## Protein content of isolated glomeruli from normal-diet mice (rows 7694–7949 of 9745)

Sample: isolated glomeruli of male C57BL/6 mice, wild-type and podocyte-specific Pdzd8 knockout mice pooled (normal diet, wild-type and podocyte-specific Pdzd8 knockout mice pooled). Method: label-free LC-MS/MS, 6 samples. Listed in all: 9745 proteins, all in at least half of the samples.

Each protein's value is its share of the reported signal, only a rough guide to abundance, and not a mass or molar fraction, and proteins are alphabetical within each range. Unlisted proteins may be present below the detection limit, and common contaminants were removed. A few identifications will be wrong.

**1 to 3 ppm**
{"gene": "Aar2", "protein name": "Protein AAR2 homolog"}
{"gene": "Abhd5", "protein name": "1-acylglycerol-3-phosphate O-acyltransferase ABHD5"}
{"gene": "Acan", "protein name": "Aggrecan core protein"}
{"gene": "Adnp2", "protein name": "Activity-dependent neuroprotector homeobox protein 2"}
{"gene": "Alas1", "protein name": "5-aminolevulinate synthase, non-specific, mitochondrial"}
{"gene": "Anapc11", "protein name": "Anaphase-promoting complex subunit 11"}
{"gene": "Angptl3", "protein name": "Angiopoietin-related protein 3"}
{"gene": "Ankrd13c", "protein name": "Ankyrin repeat domain-containing protein 13C"}
{"gene": "Ap1ar", "protein name": "AP1AR"}
{"gene": "Apbb1ip", "protein name": "Amyloid beta A4 precursor protein-binding family B member 1-interacting protein"}
{"gene": "Aptx", "protein name": "Aprataxin"}
{"gene": "Arel1", "protein name": "Apoptosis-resistant E3 ubiquitin protein ligase 1"}
{"gene": "Arsg", "protein name": "Arylsulfatase G"}
{"gene": "Atg10", "protein name": "Ubiquitin-like-conjugating enzyme ATG10"}
{"gene": "Atp1a4", "protein name": "Sodium/potassium-transporting ATPase subunit alpha-4"}
{"gene": "Atpsckmt", "protein name": "ATP synthase subunit C lysine N-methyltransferase"}
{"gene": "Atxn7", "protein name": "Ataxin-7"}
{"gene": "Bloc1s2", "protein name": "Biogenesis of lysosome-related organelles complex 1 subunit 2"}
{"gene": "Bmi1", "protein name": "Polycomb complex protein BMI-1"}
{"gene": "Brpf3", "protein name": "Bromodomain and PHD finger-containing protein 3"}
{"gene": "C2cd3", "protein name": "C2 domain-containing protein 3"}
{"gene": "C9orf72", "protein name": "Guanine nucleotide exchange factor C9orf72 homolog"}
{"gene": "Camkk1", "protein name": "Calcium/calmodulin-dependent protein kinase kinase 1"}
{"gene": "Camkmt", "protein name": "Calmodulin-lysine N-methyltransferase"}
{"gene": "Capn15", "protein name": "Calpain-15"}
{"gene": "Casp4", "protein name": "Caspase-4"}
{"gene": "Ccdc85b", "protein name": "Coiled-coil domain-containing protein 85B"}
{"gene": "Ccm2l", "protein name": "Cerebral cavernous malformations 2 protein-like"}
{"gene": "Ccnl2", "protein name": "Cyclin-L2"}
{"gene": "Ccsap", "protein name": "Centriole, cilia and spindle-associated protein"}
{"gene": "Cd248", "protein name": "Endosialin"}
{"gene": "Cdc14b", "protein name": "Dual specificity protein phosphatase CDC14B"}
{"gene": "Ceacam2", "protein name": "Cell adhesion molecule CEACAM2"}
{"gene": "Cep63", "protein name": "Centrosomal protein of 63 kDa"}
{"gene": "Cetn2", "protein name": "Centrin-2"}
{"gene": "Cgref1", "protein name": "Cell growth regulator with EF hand domain protein 1"}
{"gene": "Chpf2", "protein name": "Hexosyltransferase"}
{"gene": "Cir1", "protein name": "Corepressor interacting with RBPJ 1"}
{"gene": "Clec11a", "protein name": "C-type lectin domain family 11 member A"}
{"gene": "Cluap1", "protein name": "Clusterin-associated protein 1"}
{"gene": "Cntrl", "protein name": "Centriolin"}
{"gene": "Coil", "protein name": "Coilin"}
{"gene": "Col3a1", "protein name": "Collagen alpha-1(III) chain"}
{"gene": "Cox19", "protein name": "Cytochrome c oxidase assembly protein COX19"}
{"gene": "Cpt1c", "protein name": "Palmitoyl thioesterase CPT1C"}
{"gene": "Crlf2", "protein name": "Cytokine receptor-like factor 2"}
{"gene": "Crmp1", "protein name": "Dihydropyrimidinase-related protein 1"}
{"gene": "Csnk1g3", "protein name": "Casein kinase I isoform gamma-3"}
{"gene": "Cxcl12", "protein name": "Stromal cell-derived factor 1"}
{"gene": "Cyp2d26", "protein name": "Cytochrome P450 2D26"}
{"gene": "Daxx", "protein name": "Death domain-associated protein 6"}
{"gene": "Dcun1d4", "protein name": "DCN1-like protein 4"}
{"gene": "Ddx43", "protein name": "RNA helicase"}
{"gene": "Det1", "protein name": "DET1 homolog"}
{"gene": "Dlgap1", "protein name": "Disks large-associated protein 1"}
{"gene": "Dmac2", "protein name": "Distal membrane-arm assembly complex protein 2"}
{"gene": "Dusp11", "protein name": "RNA/RNP complex-1-interacting phosphatase"}
{"gene": "Dusp14", "protein name": "Dual specificity protein phosphatase 14"}
{"gene": "Dync2i1", "protein name": "Cytoplasmic dynein 2 intermediate chain 1"}
{"gene": "Ear1", "protein name": "Eosinophil cationic protein 1"}
{"gene": "Edem2", "protein name": "ER degradation-enhancing alpha-mannosidase-like protein 2"}
{"gene": "Egfl7", "protein name": "Epidermal growth factor-like protein 7"}
{"gene": "Emc6", "protein name": "ER membrane protein complex subunit 6"}
{"gene": "Epdr1", "protein name": "Mammalian ependymin-related protein 1"}
{"gene": "Erich1", "protein name": "Glutamate-rich 1"}
{"gene": "Ess2", "protein name": "Splicing factor ESS-2 homolog"}
{"gene": "Eya4", "protein name": "Protein phosphatase EYA4"}
{"gene": "Faap100", "protein name": "Fanconi anemia core complex-associated protein 100"}
{"gene": "Fads2", "protein name": "Acyl-CoA 6-desaturase"}
{"gene": "Fbrs", "protein name": "Probable fibrosin-1"}
{"gene": "Fbxl7", "protein name": "F-box/LRR-repeat protein 7"}
{"gene": "Fbxw5", "protein name": "F-box/WD repeat-containing protein 5"}
{"gene": "Fhl5", "protein name": "Four and a half LIM domains protein 5"}
{"gene": "Fkbpl", "protein name": "FK506-binding protein-like"}
{"gene": "Foxn3", "protein name": "Forkhead box protein N3"}
{"gene": "Gata5", "protein name": "Transcription factor GATA-5"}
{"gene": "Gjc1", "protein name": "Gap junction gamma-1 protein"}
{"gene": "Gmcl1", "protein name": "Germ cell-less protein-like 1"}
{"gene": "Gorab", "protein name": "RAB6-interacting golgin"}
{"gene": "Gpn3", "protein name": "GPN-loop GTPase 3"}
{"gene": "Gpr155", "protein name": "Lysosomal cholesterol signaling protein"}
{"gene": "Grtp1", "protein name": "Growth hormone-regulated TBC protein 1"}
{"gene": "Gtpbp6", "protein name": "Putative GTP-binding protein 6"}
{"gene": "Haus7", "protein name": "HAUS augmin-like complex subunit 7"}
{"gene": "Herpud1", "protein name": "Homocysteine-responsive endoplasmic reticulum-resident ubiquitin-like domain member 1 protein"}
{"gene": "Hivep1", "protein name": "Zinc finger protein 40"}
{"gene": "Hrg", "protein name": "Histidine-rich glycoprotein"}
{"gene": "Hsd3b2", "protein name": "3 beta-hydroxysteroid dehydrogenase/Delta 5-->4-isomerase type 2"}
{"gene": "Iap", "protein name": "IgE-binding protein"}
{"gene": "Ice1", "protein name": "Little elongation complex subunit 1"}
{"gene": "Id1", "protein name": "DNA-binding protein inhibitor ID-1"}
{"gene": "Ids", "protein name": "Iduronate 2-sulfatase"}
{"gene": "Ifrd1", "protein name": "Interferon-related developmental regulator 1"}
{"gene": "Ighg2c", "protein name": "Immunoglobulin heavy constant gamma 2C"}
{"gene": "Ighv7-1", "protein name": "Immunoglobulin heavy variable 7-1"}
{"gene": "Il2rg", "protein name": "Cytokine receptor common subunit gamma"}
{"gene": "Ing1", "protein name": "Inhibitor of growth protein 1"}
{"gene": "Inhbe", "protein name": "Inhibin beta E chain"}
{"gene": "Inpp5j", "protein name": "Phosphatidylinositol 4,5-bisphosphate 5-phosphatase A"}
{"gene": "Ints6l", "protein name": "Integrator complex subunit 6-like"}
{"gene": "Intu", "protein name": "Protein inturned"}
{"gene": "Jmjd7", "protein name": "Bifunctional peptidase and (3S)-lysyl hydroxylase Jmjd7"}
{"gene": "Jph2", "protein name": "Junctophilin-2"}
{"gene": "Jpt1", "protein name": "Jupiter microtubule associated homolog 1"}
{"gene": "Kansl1", "protein name": "KAT8 regulatory NSL complex subunit 1"}
{"gene": "Kat6b", "protein name": "Histone acetyltransferase KAT6B"}
{"gene": "Kcnab2", "protein name": "Voltage-gated potassium channel subunit beta-2"}
{"gene": "Kctd17", "protein name": "Potassium channel tetramerisation domain-containing 17"}
{"gene": "Kctd18", "protein name": "Potassium channel tetramerisation domain-containing 18"}
{"gene": "Kdm4b", "protein name": "Lysine-specific demethylase 4B"}
{"gene": "Kdm4c", "protein name": "Lysine-specific demethylase 4C"}
{"gene": "Khk", "protein name": "Ketohexokinase"}
{"gene": "Klf4", "protein name": "Krueppel-like factor 4"}
{"gene": "Lamc2", "protein name": "Laminin subunit gamma-2"}
{"gene": "Larp1b", "protein name": "La ribonucleoprotein domain family, member 1B"}
{"gene": "Lin54", "protein name": "Protein lin-54 homolog"}
{"gene": "Lnx2", "protein name": "Ligand of Numb protein X 2"}
{"gene": "Loxl3", "protein name": "Lysyl oxidase homolog 3"}
{"gene": "Lrrc58", "protein name": "Leucine-rich repeat-containing protein 58"}
{"gene": "Mast3", "protein name": "Microtubule-associated serine/threonine-protein kinase 3"}
{"gene": "Mettl27", "protein name": "Methyltransferase-like 27"}
{"gene": "Mfsd8", "protein name": "Major facilitator superfamily domain-containing protein 8"}
{"gene": "Mier3", "protein name": "Mesoderm induction early response protein 3"}
{"gene": "Mki67", "protein name": "Proliferation marker protein Ki-67"}
{"gene": "Mpzl1", "protein name": "Myelin protein zero-like protein 1"}
{"gene": "Mrps14", "protein name": "Small ribosomal subunit protein uS14m"}
{"gene": "Mtif3", "protein name": "Translation initiation factor IF-3, mitochondrial"}
{"gene": "Myo19", "protein name": "Unconventional myosin-XIX"}
{"gene": "Ncs1", "protein name": "Neuronal calcium sensor 1"}
{"gene": "Neil1", "protein name": "Endonuclease 8-like 1"}
{"gene": "Nepro", "protein name": "Nucleolus and neural progenitor protein"}
{"gene": "Nfkbie", "protein name": "NF-kappa-B inhibitor epsilon"}
{"gene": "Nktr", "protein name": "NK-tumor recognition protein"}
{"gene": "Nmrk1", "protein name": "Nicotinamide riboside kinase 1"}
{"gene": "Nsd2", "protein name": "Histone-lysine N-methyltransferase NSD2"}
{"gene": "Ntaq1", "protein name": "Protein N-terminal glutamine amidohydrolase"}
{"gene": "Oas1a", "protein name": "2'-5'-oligoadenylate synthase 1A"}
{"gene": "Orai1", "protein name": "Calcium release-activated calcium channel protein 1"}
{"gene": "Osbpl3", "protein name": "Oxysterol-binding protein-related protein 3"}
{"gene": "Oxld1", "protein name": "Oxidoreductase-like domain-containing protein 1"}
{"gene": "Papolg", "protein name": "Poly(A) polymerase gamma"}
{"gene": "Paqr4", "protein name": "Progestin and adipoQ receptor family member 4"}
{"gene": "Parp16", "protein name": "Protein mono-ADP-ribosyltransferase PARP16"}
{"gene": "Pde3b", "protein name": "cGMP-inhibited 3',5'-cyclic phosphodiesterase 3B"}
{"gene": "Pex13", "protein name": "Peroxisomal membrane protein PEX13"}
{"gene": "Pfkfb4", "protein name": "6-phosphofructo-2-kinase/fructose-2,6-bisphosphatase 4"}
{"gene": "Pi4k2b", "protein name": "Phosphatidylinositol 4-kinase type 2-beta"}
{"gene": "Pigq", "protein name": "Phosphatidylinositol N-acetylglucosaminyltransferase subunit Q"}
{"gene": "Pigr", "protein name": "Polymeric immunoglobulin receptor"}
{"gene": "Pigw", "protein name": "Glucosaminyl-phosphatidylinositol-acyltransferase PIGW"}
{"gene": "Poc1b", "protein name": "POC1 centriolar protein homolog B"}
{"gene": "Polr2i", "protein name": "DNA-directed RNA polymerase II subunit RPB9"}
{"gene": "Pomp", "protein name": "Proteasome maturation protein"}
{"gene": "Ppp1r35", "protein name": "Protein phosphatase 1 regulatory subunit 35"}
{"gene": "Prkg2", "protein name": "cGMP-dependent protein kinase 2"}
{"gene": "Prmt6", "protein name": "Protein arginine N-methyltransferase 6"}
{"gene": "Prom2", "protein name": "Prominin-2"}
{"gene": "Prps1", "protein name": "Ribose-phosphate pyrophosphokinase 1"}
{"gene": "Prps1l1", "protein name": "Ribose-phosphate diphosphokinase"}
{"gene": "Ptp4a3", "protein name": "Protein tyrosine phosphatase type IVA 3"}
{"gene": "Ptpdc1", "protein name": "Protein tyrosine phosphatase domain-containing protein 1"}
{"gene": "Ptpn4", "protein name": "Tyrosine-protein phosphatase non-receptor type 4"}
{"gene": "Pyhin1", "protein name": "Pyrin and HIN domain-containing protein 1"}
{"gene": "Q8K207", "protein name": "Uncharacterized protein C1orf21 homolog"}
{"gene": "Q91WD4", "protein name": "UPF0415 protein C7orf25 homolog"}
{"gene": "Qprt", "protein name": "Nicotinate-nucleotide pyrophosphorylase [carboxylating]"}
{"gene": "Rap1gap2", "protein name": "Rap1 GTPase-activating protein 2"}
{"gene": "Rbks", "protein name": "Ribokinase"}
{"gene": "Rbm12b1", "protein name": "RNA-binding protein 12B-A"}
{"gene": "Rbm12b2", "protein name": "RNA-binding protein 12B-B"}
{"gene": "Rex1bd", "protein name": "Required for excision 1-B domain-containing protein"}
{"gene": "Rgs6", "protein name": "Regulator of G-protein signaling 6"}
{"gene": "Rhbdl2", "protein name": "Rhomboid-related protein 2"}
{"gene": "Rnf6", "protein name": "E3 ubiquitin-protein ligase RNF6"}
{"gene": "Rpp14", "protein name": "Ribonuclease P protein subunit p14"}
{"gene": "Rrn3", "protein name": "RNA polymerase I-specific transcription initiation factor RRN3"}
{"gene": "Rsl24d1", "protein name": "Probable ribosome biogenesis protein RLP24"}
{"gene": "Sar1a", "protein name": "Small COPII coat GTPase SAR1A"}
{"gene": "Scamp2", "protein name": "Secretory carrier-associated membrane protein 2"}
{"gene": "Scap", "protein name": "Sterol regulatory element-binding protein cleavage-activating protein"}
{"gene": "Sdf2l1", "protein name": "Stromal cell-derived factor 2-like protein 1"}
{"gene": "Sec22a", "protein name": "Vesicle-trafficking protein SEC22a"}
{"gene": "Secisbp2", "protein name": "Selenocysteine insertion sequence-binding protein 2"}
{"gene": "Sema3f", "protein name": "Semaphorin-3F"}
{"gene": "Sema7a", "protein name": "Semaphorin-7A"}
{"gene": "Serpinb8", "protein name": "Serpin B8"}
{"gene": "Serpinf2", "protein name": "Alpha-2-antiplasmin"}
{"gene": "Sfrp1", "protein name": "Secreted frizzled-related protein 1"}
{"gene": "Sgf29", "protein name": "SAGA-associated factor 29"}
{"gene": "Slc13a3", "protein name": "Na(+)/dicarboxylate cotransporter 3"}
{"gene": "Slc15a4", "protein name": "Solute carrier family 15 member 4"}
{"gene": "Slc17a3", "protein name": "Solute carrier family 17 (sodium phosphate), member 3"}
{"gene": "Slc22a1", "protein name": "Solute carrier family 22 member 1"}
{"gene": "Slc22a12", "protein name": "Solute carrier family 22 member 12"}
{"gene": "Slc22a5", "protein name": "Organic cation/carnitine transporter 2"}
{"gene": "Slc2a9", "protein name": "Solute carrier family 2, facilitated glucose transporter member 9"}
{"gene": "Slc36a4", "protein name": "Neutral amino acid uniporter 4"}
{"gene": "Slc41a3", "protein name": "Solute carrier family 41 member 3"}
{"gene": "Slc43a2", "protein name": "Large neutral amino acids transporter small subunit 4"}
{"gene": "Slc7a8", "protein name": "Large neutral amino acids transporter small subunit 2"}
{"gene": "Snx11", "protein name": "Sorting nexin-11"}
{"gene": "Sod3", "protein name": "Extracellular superoxide dismutase [Cu-Zn]"}
{"gene": "Spata2", "protein name": "Spermatogenesis-associated protein 2"}
{"gene": "Spred1", "protein name": "Sprouty-related, EVH1 domain-containing protein 1"}
{"gene": "St3gal3", "protein name": "CMP-N-acetylneuraminate-beta-1,4-galactoside alpha-2,3-sialyltransferase"}
{"gene": "Stau2", "protein name": "Double-stranded RNA-binding protein Staufen homolog 2"}
{"gene": "Syk", "protein name": "Tyrosine-protein kinase SYK"}
{"gene": "Taf8", "protein name": "Transcription initiation factor TFIID subunit 8"}
{"gene": "Tank", "protein name": "TRAF family member-associated NF-kappa-B activator"}
{"gene": "Tbc1d19", "protein name": "TBC1 domain family, member 19"}
{"gene": "Tbx2", "protein name": "T-box transcription factor TBX2"}
{"gene": "Tchp", "protein name": "Trichoplein keratin filament-binding protein"}
{"gene": "Tent4a", "protein name": "Terminal nucleotidyltransferase 4A"}
{"gene": "Tinf2", "protein name": "TERF1-interacting nuclear factor 2"}
{"gene": "Tjp3", "protein name": "Tight junction protein ZO-3"}
{"gene": "Tlnrd1", "protein name": "Talin rod domain-containing protein 1"}
{"gene": "Tmem101", "protein name": "Transmembrane protein 101"}
{"gene": "Tmem175", "protein name": "Endosomal/lysosomal proton channel TMEM175"}
{"gene": "Tmem179b", "protein name": "Transmembrane protein 179B"}
{"gene": "Tmem242", "protein name": "Transmembrane protein 242"}
{"gene": "Tmem35a", "protein name": "Novel acetylcholine receptor chaperone"}
{"gene": "Tpbg", "protein name": "Trophoblast glycoprotein"}
{"gene": "Traf5", "protein name": "TNF receptor-associated factor 5"}
{"gene": "Trappc14", "protein name": "Trafficking protein particle complex subunit 14"}
{"gene": "Trappc2", "protein name": "Trafficking protein particle complex subunit 2"}
{"gene": "Trdmt1", "protein name": "tRNA (cytosine(38)-C(5))-methyltransferase"}
{"gene": "Trim11", "protein name": "E3 ubiquitin-protein ligase TRIM11"}
{"gene": "Trit1", "protein name": "tRNA dimethylallyltransferase"}
{"gene": "Tuba1c", "protein name": "Tubulin alpha-1C chain"}
{"gene": "Tulp4", "protein name": "Tubby-related protein 4"}
{"gene": "Twsg1", "protein name": "Twisted gastrulation protein homolog 1"}
{"gene": "Ubn2", "protein name": "Ubinuclein-2"}
{"gene": "Uhmk1", "protein name": "Serine/threonine-protein kinase Kist"}
{"gene": "Usb1", "protein name": "U6 snRNA phosphodiesterase 1"}
{"gene": "Ush1c", "protein name": "Harmonin"}
{"gene": "Usp22", "protein name": "Ubiquitin carboxyl-terminal hydrolase 22"}
{"gene": "Usp38", "protein name": "Ubiquitin carboxyl-terminal hydrolase 38"}
{"gene": "Usp9y", "protein name": "Ubiquitin carboxyl-terminal hydrolase 9Y"}
{"gene": "Vhl", "protein name": "von Hippel-Lindau disease tumor suppressor"}
{"gene": "Vwa1", "protein name": "von Willebrand factor A domain-containing protein 1"}
{"gene": "Wdfy4", "protein name": "WD repeat- and FYVE domain-containing protein 4"}
{"gene": "Wsb2", "protein name": "WD repeat and SOCS box-containing protein 2"}
{"gene": "Xpa", "protein name": "DNA repair protein complementing XP-A cells homolog"}
{"gene": "Yju2b", "protein name": "Probable splicing factor YJU2B"}
{"gene": "Zfp651", "protein name": "Zinc finger protein 651"}
{"gene": "Zfp68", "protein name": "KRAB-containing zinc-finger protein KRAZ2"}
{"gene": "Zkscan8", "protein name": "Zinc finger with KRAB and SCAN domains 8"}
{"gene": "Zmat2", "protein name": "Zinc finger matrin-type protein 2"}
{"gene": "Zmat3", "protein name": "Zinc finger matrin-type protein 3"}
{"gene": "Znf146", "protein name": "Zinc finger protein OZF"}
{"gene": "Znf260", "protein name": "Zinc finger protein 260"}
{"gene": "Znf32", "protein name": "Zinc finger protein 32"}
{"gene": "Znf467", "protein name": "Zinc finger protein 467"}
{"gene": "Znf48", "protein name": "Zinc finger protein 48"}
{"gene": "Znf503", "protein name": "Zinc finger protein 503"}
{"gene": "Znf609", "protein name": "Zinc finger protein 609"}